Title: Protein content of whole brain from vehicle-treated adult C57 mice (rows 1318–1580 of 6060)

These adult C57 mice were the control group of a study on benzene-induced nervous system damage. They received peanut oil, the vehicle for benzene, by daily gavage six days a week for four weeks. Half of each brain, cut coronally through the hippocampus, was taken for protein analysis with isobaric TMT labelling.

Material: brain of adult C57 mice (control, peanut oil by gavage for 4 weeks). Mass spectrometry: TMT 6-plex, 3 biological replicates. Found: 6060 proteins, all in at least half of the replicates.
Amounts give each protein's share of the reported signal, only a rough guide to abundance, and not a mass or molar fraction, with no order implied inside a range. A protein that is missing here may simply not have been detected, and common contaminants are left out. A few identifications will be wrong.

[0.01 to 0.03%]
  Abce1
  Abcf1
  Abhd16a
  Acad8
  Acadm
  Acadsb
  Acadvl
  Acsl3
  Acyp1
  Adam23
  Adk
  Adss1
  Adss2
  Akt3
  Aldh18a1
  Aldh1a1
  Aldh1b1
  Alyref
  Apex1
  Arhgap23
  Arhgap5
  Arl8a
  Armc6
  Arpc5
  Asap2
  Atg2b
  Atp1b3
  Bphl
  Bpnt1
  Bub3
  Bzw1
  C1qbp
  Cacna1b
  Cadm4
  Camkk1
  Caprin1
  Cbx5
  Ccdc93
  Cdc42
  Cdc5l
  Cdh13
  Cdk5
  Cdkl5
  Cdv3
  Celf2
  Cenpv
  Cirbp
  Cldn11
  Clptm1
  Comt
  Copg1
  Cops5
  Coro1c
  Cpne5
  Cpt2
  Csnk2b
  Ctsb
  Cyb5r3
  Ddah2
  Ddc
  Ddx19a
  Ddx46
  Ddx6
  Dgkh
  Diaph2
  Dnm2
  Dnpep
  Dtna
  Ech1
  Ecpas
  Ehd1
  Eif3d
  Eif4g2
  Eif5a
  Elavl2
  Epdr1
  Epm2aip1
  Epn2
  Exoc5
  Exoc8
  Fabp3
  FAM120A
  Fam136a
  Fam81a
  Fbxl16
  Fgb
  Fkbp3
  Fn3krp
  Fry
  Fxr1
  Gaa
  Gabra1
  Gak
  Gclc
  Gldc
  Gltp
  Gnaq
  Gng3
  Gnl1
  Gpx4
  Gria3
  Grpel1
  Gsr
  Gss
  Hagh
  Hap1
  Hcn2
  Hepacam
  Hmox2
  Hnrnpab
  Hnrnpul1
  Hp1bp3
  Hsd17b4
  Inpp5a
  Iqgap1
  Itsn2
  Lingo1
  Llgl1
  Lnpk
  Lrrc47
  M6pr
  Macroh2a2
  Magi1
  Mapk3
  Mapk9
  Marcks
  Mast1
  Mccc2
  Mpi
  Mpp3
  Mtx1
  Nadk2
  Nap1l4
  Naxd
  Ncald
  Ndufa2
  Ndufa5
  Ndufab1
  Ndufb6
  Ndufs5
  Necab2
  Nfs1
  Nisch
  Nlgn2
  Nmt1
  Nrdc
  Ntrk2
  Nudt3
  Oga
  Ogfod1
  Ogt
  Omg
  Osbpl1a
  Osbpl6
  Pcsk1n
  Pde1a
  Pdk3
  Pdxk
  Pea15
  Pfkfb2
  Pgp
  Picalm
  Pik3c3
  Pin1
  Plch2
  Plxnb1
  Pnn
  Ppp1r12b
  Ppp6c
  Ppp6r3
  Prepl
  Prex1
  Prickle2
  Prkaca
  Prkcd
  Prrt2
  Prrt3
  Psma3
  Psmb1
  Psmb4
  Psmd12
  Psmd13
  Psmd4
  Puf60
  Pvalb
  Pzp
  Rab5b
  Rad23b
  Rala
  Ralgapa1
  Rap1gap2
  Rasa3
  Rasgrf2
  Rbp1
  Rhot1
  Rida
  Rmdn3
  Rnf214
  Rpl13
  Rpl34
  Rplp2
  Rps19
  Rps6ka2
  Rps9
  Rptor
  Rragc
  Rras2
  Rwdd1
  Scrn3
  Sec22b
  Selenbp1/Selenbp2
  Septin2
  Septin4
  Sez6l2
  Sf3a1
  Shroom2
  Slc25a1
  Slc25a25
  Slc6a17
  Slc8a1
  Smarca2
  Smpd3
  Snta1
  Snx30
  Snx4
  Snx5
  Son
  Sorl1
  Sparcl1
  Sphkap
  Srpk2
  Srrt
  Stk39
  Stub1
  Suclg1
  Supt16h
  Syap1
  Syngr1
  Tagln
  Tardbp
  Tenm2
  Them4
  Thy1
  Tnc
  Tollip
  Tomm40
  Tpd52
  Trim32
  Tsc1
  Tsg101
  Tsn
  Tsnax
  Tubb4a
  Twf1
  Txnl1
  U2af2
  Ube4b
  Uchl5
  Vbp1
  Vps33a
  Vps45
  Wdr48
  Zfr